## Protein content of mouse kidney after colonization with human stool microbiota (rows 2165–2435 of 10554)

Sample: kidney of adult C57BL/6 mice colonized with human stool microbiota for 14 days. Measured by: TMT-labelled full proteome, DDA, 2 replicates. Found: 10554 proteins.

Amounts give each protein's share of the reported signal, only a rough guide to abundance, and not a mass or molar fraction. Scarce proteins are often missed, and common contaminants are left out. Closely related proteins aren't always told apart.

• Als2 (Alsin) [Q920R0] | 63 ppm
• Cope (Coatomer subunit epsilon) [O89079] | 63 ppm
• Atrx (Transcriptional regulator ATRX) [Q61687] | 63 ppm
• F2 (Prothrombin) [P19221] | 63 ppm
• Gtf3c1 (General transcription factor 3C polypeptide 1) [Q8K284] | 63 ppm
• Gpkow (G-patch domain and KOW motifs-containing protein) [Q56A08] | 63 ppm
• Timm10 (Mitochondrial import inner membrane translocase subunit Tim10) [P62073] | 63 ppm
• Slc6a18 (Sodium-dependent neutral amino acid transporter B(0)AT3) [O88576] | 63 ppm
• Ykt6 (Synaptobrevin homolog YKT6) [Q9CQW1] | 63 ppm
• Ruvbl1 (RuvB-like 1) [P60122] | 63 ppm
• Txlna (Alpha-taxilin) [Q6PAM1] | 63 ppm
• Snx29 (Sorting nexin-29) [Q9D3S3] | 63 ppm
• Banf1 (Barrier-to-autointegration factor) [O54962] | 63 ppm
• Edc4 (Enhancer of mRNA-decapping protein 4) [Q3UJB9] | 63 ppm
• Map3k5 (Mitogen-activated protein kinase kinase kinase 5) [O35099] | 63 ppm
• S100a10 (Protein S100-A10) [P08207] | 63 ppm
• Gnpat (Dihydroxyacetone phosphate acyltransferase) [P98192] | 63 ppm
• Tnxb (Tenascin XB) [A0A5F8MPH8] | 63 ppm
• Ctsb (Cathepsin B) [P10605] | 63 ppm
• Rars2 (Probable arginine--tRNA ligase, mitochondrial) [Q3U186] | 63 ppm
• Tbc1d9b (TBC1 domain family member 9B) [Q5SVR0] | 63 ppm
• Phgdh (D-3-phosphoglycerate dehydrogenase) [Q61753] | 63 ppm
• Vta1 (Vacuolar protein sorting-associated protein VTA1 homolog) [Q9CR26] | 62 ppm
• Tmtc3 (Protein O-mannosyl-transferase TMTC3) [Q8BRH0] | 62 ppm
• Fkbp2 (Peptidyl-prolyl cis-trans isomerase FKBP2) [P45878] | 62 ppm
• Pcbp2 (Poly(rC)-binding protein 2) [Q61990] | 62 ppm
• Elp1 (Elongator complex protein 1) [Q7TT37] | 62 ppm
• Tbc1d10b (TBC1 domain family member 10B) [Q8BHL3] | 62 ppm
• Pex14 (Peroxisomal membrane protein PEX14) [Q9R0A0] | 62 ppm
• Cisd2 (CDGSH iron-sulfur domain-containing protein 2) [Q9CQB5] | 62 ppm
• Mtmr2 (Phosphatidylinositol-3,5-bisphosphate 3-phosphatase MTMR2) [Q9Z2D1] | 62 ppm
• Dlgap3 (Disks large-associated protein 3) [Q6PFD5] | 62 ppm
• Ube2m (NEDD8-conjugating enzyme Ubc12) [P61082] | 62 ppm
• Hdgfl2 (Hepatoma-derived growth factor-related protein 2) [Q3UMU9] | 62 ppm
• Snta1 (Alpha-1-syntrophin) [Q61234] | 62 ppm
• Osbpl9 (Oxysterol-binding protein-related protein 9) [A2A8Z1] | 62 ppm
• Igkc (Immunoglobulin kappa constant) [P01837] | 62 ppm
• Ddx42 (ATP-dependent RNA helicase DDX42) [Q810A7] | 62 ppm
• Mmaa (Methylmalonic aciduria type A homolog, mitochondrial) [Q8C7H1] | 62 ppm
• Wdr11 (WD repeat-containing protein 11) [Q8K1X1] | 62 ppm
• Acsl6 (Long-chain-fatty-acid--CoA ligase 6) [Q91WC3] | 62 ppm
• Akt2 (RAC-beta serine/threonine-protein kinase) [Q60823] | 62 ppm
• Tars2 (Threonine--tRNA ligase, mitochondrial) [Q3UQ84] | 62 ppm
• Htatsf1 (17S U2 SnRNP complex component HTATSF1) [Q8BGC0] | 62 ppm
• Dnajb11 (DnaJ homolog subfamily B member 11) [Q99KV1] | 62 ppm
• Palld (Palladin) [Q9ET54] | 62 ppm
• Ppp2r5a (Serine/threonine-protein phosphatase 2A 56 kDa regulatory subunit alpha isoform) [Q6PD03] | 62 ppm
• Uchl3 (Ubiquitin carboxyl-terminal hydrolase isozyme L3) [Q9JKB1] | 61 ppm
• Ppp1ca (Serine/threonine-protein phosphatase PP1-alpha catalytic subunit) [P62137] | 61 ppm
• Ankhd1 (Ankyrin repeat and KH domain-containing 1) [E9PUR0] | 61 ppm
• Baat (Bile acid-CoA:amino acid N-acyltransferase) [Q91X34] | 61 ppm
• Actr1a (Alpha-centractin) [P61164] | 61 ppm
• Vps11 (Vacuolar protein sorting-associated protein 11 homolog) [Q91W86] | 61 ppm
• Col6a5 (Collagen alpha-5(VI) chain) [A6H584] | 61 ppm
• Maoa (Amine oxidase [flavin-containing] A) [Q64133] | 61 ppm
• Nhlrc2 (NHL repeat-containing protein 2) [Q8BZW8] | 61 ppm
• Aspscr1 (Tether containing UBX domain for GLUT4) [Q8VBT9] | 61 ppm
• Mpdz (Multiple PDZ domain protein) [Q8VBX6] | 61 ppm
• Dip2b (Disco-interacting protein 2 homolog B) [Q3UH60] | 61 ppm
• Bag3 (BAG family molecular chaperone regulator 3) [Q9JLV1] | 61 ppm
• Ptpa (Serine/threonine-protein phosphatase 2A activator) [P58389] | 61 ppm
• Mvd (Diphosphomevalonate decarboxylase) [Q99JF5] | 61 ppm
• Sub1 (Activated RNA polymerase II transcriptional coactivator p15) [P11031] | 61 ppm
• Akap1 (A-kinase anchor protein 1, mitochondrial) [O08715] | 61 ppm
• Cnn1 (Calponin-1) [Q08091] | 61 ppm
• Abca8b (ABC-type organic anion transporter ABCA8B) [Q8K440] | 61 ppm
• Acap2 (Arf-GAP with coiled-coil, ANK repeat and PH domain-containing protein 2) [Q6ZQK5] | 61 ppm
• Tfrc (Transferrin receptor protein 1) [Q62351] | 61 ppm
• Cdhr5 (Cadherin-related family member 5) [Q8VHF2] | 61 ppm
• Pde2a (cGMP-dependent 3',5'-cyclic phosphodiesterase) [Q922S4] | 61 ppm
• Camsap2 (Calmodulin-regulated spectrin-associated protein 2) [Q8C1B1] | 61 ppm
• Tns3 (Tensin-3) [Q5SSZ5] | 61 ppm
• Mrpl38 (Large ribosomal subunit protein mL38) [Q8K2M0] | 61 ppm
• Vps33a (Vacuolar protein sorting-associated protein 33A) [Q9D2N9] | 61 ppm
• Sart1 (U4/U6.U5 tri-snRNP-associated protein 1) [Q9Z315] | 61 ppm
• Dock7 (Dedicator of cytokinesis protein 7) [Q8R1A4] | 61 ppm
• Iqsec1 (IQ motif and SEC7 domain-containing protein 1) [Q8R0S2] | 61 ppm
• Pnn (Pinin) [O35691] | 61 ppm
• Tmx3 (Protein disulfide-isomerase TMX3) [Q8BXZ1] | 61 ppm
• Abcf2 (ATP-binding cassette sub-family F member 2) [Q99LE6] | 61 ppm
• Mtcl3 (Microtubule cross-linking factor 3) [Q6NZL0] | 61 ppm
• Gcat (2-amino-3-ketobutyrate coenzyme A ligase, mitochondrial) [O88986] | 60 ppm
• Nup214 (Nuclear pore complex protein Nup214) [Q80U93] | 60 ppm
• Mocs1 (Molybdenum cofactor biosynthesis protein 1) [Q5RKZ7] | 60 ppm
• Anxa1 (Annexin A1) [P10107] | 60 ppm
• Oga (Protein O-GlcNAcase) [Q9EQQ9] | 60 ppm
• Dync1li2 (Cytoplasmic dynein 1 light intermediate chain 2) [Q6PDL0] | 60 ppm
• Cyb5r1 (NADH-cytochrome b5 reductase 1) [Q9DB73] | 60 ppm
• Sema4d (Semaphorin-4D) [O09126] | 60 ppm
• Srsf4 (Serine/arginine-rich splicing factor 4) [Q8VE97] | 60 ppm
• Nek7 (Serine/threonine-protein kinase Nek7) [Q9ES74] | 60 ppm
• Ano6 (Anoctamin-6) [Q6P9J9] | 60 ppm
• Ndufaf4 (NADH dehydrogenase [ubiquinone] 1 alpha subcomplex assembly factor 4) [Q9D1H6] | 60 ppm
• Itgav (Integrin alpha-V) [P43406] | 60 ppm
• Rab3ip (Rab-3A-interacting protein) [Q68EF0] | 60 ppm
• Sh3bgrl3 (SH3 domain-binding glutamic acid-rich-like protein 3) [Q91VW3] | 60 ppm
• Pex11a (Peroxisomal membrane protein 11A) [Q9Z211] | 60 ppm
• Dpp7 (Dipeptidyl peptidase 2) [Q9ET22] | 60 ppm
• Ca14 (Carbonic anhydrase 14) [Q9WVT6] | 60 ppm
• Mfsd4b1 (Sodium-dependent glucose transporter 1A) [Q8VCV9] | 60 ppm
• Cul4a (Cullin-4A) [Q3TCH7] | 60 ppm
• Man2c1 (Alpha-mannosidase 2C1) [Q91W89] | 60 ppm
• Mup8 (Major urinary protein 8) [E9PVW0] | 60 ppm
• Slc22a7 (Solute carrier family 22 member 7) [Q91WU2] | 60 ppm
• Smap1 (Stromal membrane-associated protein 1) [Q91VZ6] | 60 ppm
• Phkb (Phosphorylase b kinase regulatory subunit beta) [Q7TSH2] | 60 ppm
• Slc25a51 (Mitochondrial nicotinamide adenine dinucleotide transporter SLC25A51) [Q5HZI9] | 60 ppm
• Madd (MAP kinase-activating death domain protein) [Q80U28] | 60 ppm
• Fnbp1l (Formin-binding protein 1-like) [Q8K012] | 59 ppm
• Gltp (Glycolipid transfer protein) [Q9JL62] | 59 ppm
• Dock8 (Dedicator of cytokinesis protein 8) [Q8C147] | 59 ppm
• Glrx3 (Glutaredoxin-3) [Q9CQM9] | 59 ppm
• Abi1 (Abl interactor 1) [Q8CBW3] | 59 ppm
• Cops7a (COP9 signalosome complex subunit 7a) [Q9CZ04] | 59 ppm
• Icam1 (Intercellular adhesion molecule 1) [P13597] | 59 ppm
• Bltp1 (Bridge-like lipid transfer protein family member 1) [A2AAE1] | 59 ppm
• Nop58 (Nucleolar protein 58) [Q6DFW4] | 59 ppm
• Afg3l1 (Mitochondrial inner membrane m-AAA protease component AFG3L1) [Q920A7] | 59 ppm
• Appl1 (DCC-interacting protein 13-alpha) [Q8K3H0] | 59 ppm
• Pcnp (PEST proteolytic signal-containing nuclear protein) [Q6P8I4] | 59 ppm
• Fubp3 (Far upstream element (FUSE)-binding protein 3) [Q3TIX6] | 59 ppm
• Mrps16 (Small ribosomal subunit protein bS16m) [Q9CPX7] | 59 ppm
• Scamp1 (Secretory carrier-associated membrane protein 1) [Q8K021] | 59 ppm
• Mrrf (Ribosome-recycling factor, mitochondrial) [Q9D6S7] | 59 ppm
• Slc22a5 (Organic cation/carnitine transporter 2) [Q9Z0E8] | 59 ppm
• Acot8 (Acyl-coenzyme A thioesterase 8) [P58137] | 59 ppm
• Luc7l3 (Luc7-like protein 3) [Q5SUF2] | 59 ppm
• Ywhab (14-3-3 protein beta/alpha) [Q9CQV8] | 59 ppm
• Vps52 (Vacuolar protein sorting-associated protein 52 homolog) [Q8C754] | 59 ppm
• Ppp2r5e (Serine/threonine-protein phosphatase 2A 56 kDa regulatory subunit epsilon isoform) [Q61151] | 59 ppm
• Hook1 (Protein Hook homolog 1) [Q8BIL5] | 59 ppm
• Kif1a (Kinesin-like protein KIF1A) [P33173] | 59 ppm
• Swap70 (Switch-associated protein 70) [Q6A028] | 59 ppm
• Atp2b3 (Calcium-transporting ATPase) [Q0VF55] | 59 ppm
• Inpp5b (Type II inositol 1,4,5-trisphosphate 5-phosphatase) [Q8K337] | 59 ppm
• Aup1 (Lipid droplet-regulating VLDL assembly factor AUP1) [P70295] | 59 ppm
• Pdia5 (Protein disulfide-isomerase A5) [Q921X9] | 59 ppm
• Lrrfip2 (Leucine-rich repeat flightless-interacting protein 2) [Q91WK0] | 59 ppm
• Eefsec (Selenocysteine-specific elongation factor) [Q9JHW4] | 59 ppm
• Cnpy2 (Protein canopy homolog 2) [Q9QXT0] | 59 ppm
• Smap (Small acidic protein) [Q9R0P4] | 59 ppm
• Tpm2 (Tropomyosin beta chain) [P58774] | 59 ppm
• Prkar2b (cAMP-dependent protein kinase type II-beta regulatory subunit) [P31324] | 59 ppm
• Zfr (Zinc finger RNA-binding protein) [O88532] | 59 ppm
• Oxsm (3-oxoacyl-[acyl-carrier-protein] synthase, mitochondrial) [Q9D404] | 58 ppm
• Stat5b (Signal transducer and activator of transcription 5B) [P42232] | 58 ppm
• Dnajc7 (DnaJ homolog subfamily C member 7) [Q9QYI3] | 58 ppm
• Ivns1abp (Influenza virus NS1A-binding protein homolog) [Q920Q8] | 58 ppm
• Oxa1l (Mitochondrial inner membrane protein OXA1L) [Q8BGA9] | 58 ppm
• Cobl (Protein cordon-bleu) [Q5NBX1] | 58 ppm
• Plcl1 (Inactive phospholipase C-like protein 1) [Q3USB7] | 58 ppm
• Lman2 (Vesicular integral-membrane protein VIP36) [Q9DBH5] | 58 ppm
• Rab11fip3 (Rab11 family-interacting protein 3) [Q8CHD8] | 58 ppm
• Ascc3 (Activating signal cointegrator 1 complex subunit 3) [E9PZJ8] | 58 ppm
• Pam16 (Mitochondrial import inner membrane translocase subunit TIM16) [Q9CQV1] | 58 ppm
• Fryl (FRY-like transcription coactivator) [F8VQ05] | 58 ppm
• Cbx3 (Chromobox protein homolog 3) [P23198] | 58 ppm
• Dnmt1 (DNA (cytosine-5)-methyltransferase 1) [P13864] | 58 ppm
• Nup153 (Nuclear pore complex protein Nup153) [E9Q3G8] | 58 ppm
• Bub3 (Mitotic checkpoint protein BUB3) [Q9WVA3] | 58 ppm
• Lrrc40 (Leucine-rich repeat-containing protein 40) [Q9CRC8] | 58 ppm
• Fam234a (Protein FAM234A) [Q8C0Z1] | 58 ppm
• Lztfl1 (Leucine zipper transcription factor-like protein 1) [Q9JHQ5] | 58 ppm
• Naa35 (N-alpha-acetyltransferase 35, NatC auxiliary subunit) [Q6PHQ8] | 58 ppm
• Nt5c3a (Cytosolic 5'-nucleotidase 3A) [Q9D020] | 58 ppm
• Dbn1 (Drebrin) [Q9QXS6] | 58 ppm
• Tbc1d1 (TBC1 domain family member 1) [Q60949] | 58 ppm
• Slc7a8 (Large neutral amino acids transporter small subunit 2) [Q9QXW9] | 57 ppm
• Vars2 (Valine--tRNA ligase, mitochondrial) [Q3U2A8] | 57 ppm
• Kif2a (Kinesin-like protein KIF2A) [P28740] | 57 ppm
• Nudt5 (ADP-sugar pyrophosphatase) [Q9JKX6] | 57 ppm
• Ado (2-aminoethanethiol dioxygenase) [Q6PDY2] | 57 ppm
• Tbc1d10a (TBC1 domain family member 10A) [P58802] | 57 ppm
• Insr (Insulin receptor) [P15208] | 57 ppm
• Tubgcp3 (Gamma-tubulin complex component 3) [P58854] | 57 ppm
• Arpp19 (cAMP-regulated phosphoprotein 19) [P56212] | 57 ppm
• Erh (Enhancer of rudimentary homolog) [P84089] | 57 ppm
• Ndufaf1 (Complex I intermediate-associated protein 30, mitochondrial) [Q9CWX2] | 57 ppm
• Tsn (Translin) [Q62348] | 57 ppm
• Gnl1 (Guanine nucleotide-binding protein-like 1) [P36916] | 57 ppm
• Snph (Syntaphilin) [Q80U23] | 57 ppm
• Bgn (Biglycan) [P28653] | 57 ppm
• Nmi (N-myc-interactor) [O35309] | 57 ppm
• Rapgef2 (Rap guanine nucleotide exchange factor 2) [Q8CHG7] | 57 ppm
• Pdp2 ([Pyruvate dehydrogenase [acetyl-transferring]]-phosphatase 2, mitochondrial) [Q504M2] | 57 ppm
• Mmab (Corrinoid adenosyltransferase MMAB) [Q9D273] | 57 ppm
• Hmox2 (Heme oxygenase 2) [O70252] | 57 ppm
• Akap8 (A-kinase anchor protein 8) [Q9DBR0] | 57 ppm
• Dpysl3 (Dihydropyrimidinase-related protein 3) [Q62188] | 57 ppm
• Trappc11 (Trafficking protein particle complex subunit 11) [B2RXC1] | 57 ppm
• Arfgap1 (ADP-ribosylation factor GTPase-activating protein 1) [Q9EPJ9] | 57 ppm
• Abcf3 (ATP-binding cassette sub-family F member 3) [Q8K268] | 57 ppm
• Wipf2 (WAS/WASL-interacting protein family member 2) [Q6PEV3] | 57 ppm
• Tra2b (Transformer-2 protein homolog beta) [P62996] | 57 ppm
• Ipo9 (Importin-9) [Q91YE6] | 57 ppm
• Mthfd1l (Monofunctional C1-tetrahydrofolate synthase, mitochondrial) [Q3V3R1] | 57 ppm
• Hnmt (Histamine N-methyltransferase) [Q91VF2] | 57 ppm
• Otub1 (Ubiquitin thioesterase OTUB1) [Q7TQI3] | 57 ppm
• Cpd (Carboxypeptidase D) [O89001] | 57 ppm
• Ddo (D-aspartate oxidase) [Q922Z0] | 57 ppm
• Akap13 (A-kinase anchor protein 13) [E9Q394] | 56 ppm
• Ptprf (Receptor-type tyrosine-protein phosphatase F) [A2A8L5] | 56 ppm
• Htatip2 (Protein HTATIP2) [Q9Z2G9] | 56 ppm
• Slc38a3 (Sodium-coupled neutral amino acid transporter 3) [Q9DCP2] | 56 ppm
• Fnbp1 (Formin-binding protein 1) [Q80TY0] | 56 ppm
• Sar1b (Small COPII coat GTPase SAR1B) [Q9CQC9] | 56 ppm
• Nsun2 (RNA cytosine C(5)-methyltransferase NSUN2) [Q1HFZ0] | 56 ppm
• Fam114a2 (Protein FAM114A2) [Q8VE88] | 56 ppm
• Itprid2 (Protein ITPRID2) [Q922B9] | 56 ppm
• Fmo4 (Dimethylaniline monooxygenase [N-oxide-forming] 4) [Q8VHG0] | 56 ppm
• Dennd4c (DENN domain-containing protein 4C) [A6H8H2] | 56 ppm
• Puf60 (Poly(U)-binding-splicing factor PUF60) [Q3UEB3] | 56 ppm
• Tcea1 (Transcription elongation factor A protein 1) [P10711] | 56 ppm
• Aldh1a7 (Aldehyde dehydrogenase, cytosolic 1) [O35945] | 56 ppm
• Cmtm6 (CKLF-like MARVEL transmembrane domain-containing protein 6) [Q9CZ69] | 56 ppm
• Arhgap24 (Rho GTPase-activating protein 24) [Q8C4V1] | 56 ppm
• Psmd7 (26S proteasome non-ATPase regulatory subunit 7) [P26516] | 56 ppm
• Cdk18 (Cyclin-dependent kinase 18) [Q04899] | 56 ppm
• Tm9sf3 (Transmembrane 9 superfamily member 3) [Q9ET30] | 56 ppm
• Egf (Pro-epidermal growth factor) [P01132] | 56 ppm
• Apoh (Beta-2-glycoprotein 1) [Q01339] | 56 ppm
• Ppfibp1 (Liprin-beta-1) [Q8C8U0] | 56 ppm
• Fkbp8 (Peptidyl-prolyl cis-trans isomerase FKBP8) [O35465] | 56 ppm
• Prpf31 (U4/U6 small nuclear ribonucleoprotein Prp31) [Q8CCF0] | 56 ppm
• Isoc1 (Isochorismatase domain-containing protein 1) [Q91V64] | 56 ppm
• Chuk (Inhibitor of nuclear factor kappa-B kinase subunit alpha) [Q60680] | 56 ppm
• Gne (Bifunctional UDP-N-acetylglucosamine 2-epimerase/N-acetylmannosamine kinase) [Q91WG8] | 55 ppm
• Pex6 (Peroxisomal ATPase PEX6) [Q99LC9] | 55 ppm
• Psat1 (Phosphoserine aminotransferase) [Q99K85] | 55 ppm
• Naca (Nascent polypeptide-associated complex subunit alpha, muscle-specific form) [P70670] | 55 ppm
• Cutc (Copper homeostasis protein cutC homolog) [Q9D8X1] | 55 ppm
• Gfer (FAD-linked sulfhydryl oxidase ALR) [P56213] | 55 ppm
• Hectd3 (E3 ubiquitin-protein ligase HECTD3) [Q3U487] | 55 ppm
• Rexo2 (Oligoribonuclease, mitochondrial) [Q9D8S4] | 55 ppm
• Mcu (Calcium uniporter protein, mitochondrial) [Q3UMR5] | 55 ppm
• Osbpl1a (Oxysterol-binding protein-related protein 1) [Q91XL9] | 55 ppm
• Arhgap12 (Rho GTPase-activating protein 12) [Q8C0D4] | 55 ppm
• Sh3glb2 (Endophilin-B2) [Q8R3V5] | 55 ppm
• Plcb4 (1-phosphatidylinositol 4,5-bisphosphate phosphodiesterase) [Q91UZ1] | 55 ppm
• Dera (Deoxyribose-phosphate aldolase) [Q91YP3] | 55 ppm
• Dhrs3 (Short-chain dehydrogenase/reductase 3) [O88876] | 55 ppm
• Eif3k (Eukaryotic translation initiation factor 3 subunit K) [Q9DBZ5] | 55 ppm
• Nudt21 (Cleavage and polyadenylation specificity factor subunit 5) [Q9CQF3] | 55 ppm
• Lcmt1 (Leucine carboxyl methyltransferase 1) [A0A0U1RNF2] | 55 ppm
• Gmds (GDP-mannose 4,6 dehydratase) [Q8K0C9] | 55 ppm
• Eif3i (Eukaryotic translation initiation factor 3 subunit I) [Q9QZD9] | 55 ppm
• Ctnnbl1 (Beta-catenin-like protein 1) [Q9CWL8] | 55 ppm
• Ppp1r12c (Protein phosphatase 1 regulatory subunit 12C) [Q3UMT1] | 55 ppm
• Wasf2 (Actin-binding protein WASF2) [Q8BH43] | 54 ppm
• Hpn (Serine protease hepsin) [O35453] | 54 ppm
• Slc37a4 (Solute carrier family 37 (glucose-6-phosphate transporter), member 4) [A0A1L1SUI3] | 54 ppm
• Ppat (Amidophosphoribosyltransferase) [Q8CIH9] | 54 ppm
• Ptpn13 (Tyrosine-protein phosphatase non-receptor type 13) [Q64512] | 54 ppm
• Bcl2l13 (Bcl-2-like protein 13) [P59017] | 54 ppm
• Lypla2 (Acyl-protein thioesterase 2) [Q9WTL7] | 54 ppm
• Snrpa1 (U2 small nuclear ribonucleoprotein A') [P57784] | 54 ppm
• Ccz1 (Vacuolar fusion protein CCZ1 homolog) [Q8C1Y8] | 54 ppm
• Cox15 (Heme A synthase COX15) [Q8BJ03] | 54 ppm
• Cstf2 (Cleavage stimulation factor subunit 2) [Q8BIQ5] | 54 ppm
• Mapk3 (Mitogen-activated protein kinase 3) [Q63844] | 54 ppm
• Serhl (Serine hydrolase-like protein) [Q9EPB5] | 54 ppm
• Lyrm4 (LYR motif-containing protein 4) [Q8K215] | 54 ppm
• Arl6 (ADP-ribosylation factor-like protein 6) [O88848] | 54 ppm
• Uba3 (NEDD8-activating enzyme E1 catalytic subunit) [Q8C878] | 54 ppm
• Iigp1 (Interferon-inducible GTPase 1) [Q9QZ85] | 54 ppm
• Src (Proto-oncogene tyrosine-protein kinase Src) [P05480] | 54 ppm
• Slc9a3 (Sodium/hydrogen exchanger 3) [G3X939] | 54 ppm
• Pcbd2 (Pterin-4-alpha-carbinolamine dehydratase 2) [Q9CZL5] | 54 ppm
• U2af2 (Splicing factor U2AF 65 kDa subunit) [P26369] | 54 ppm
• Lsm7 (U6 snRNA-associated Sm-like protein LSm7) [Q9CQQ8] | 54 ppm
• Ccdc25 (Coiled-coil domain-containing protein 25) [Q78PG9] | 54 ppm